## Gallus gallus RPS6KA (Ribosomal protein S6 kinase 2 alpha) [P18652]

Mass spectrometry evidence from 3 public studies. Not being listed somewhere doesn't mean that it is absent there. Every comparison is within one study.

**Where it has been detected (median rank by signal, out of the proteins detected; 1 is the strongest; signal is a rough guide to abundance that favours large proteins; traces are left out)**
- bursa of Fabricius (Gallus gallus with Reticuloendotheliosis virus)  rank 1200 of 5600 (1 study)
- DT40 cells  rank 3200 of 6100 (1 study)
- midbrain  rank 3800 of 5800 (1 study)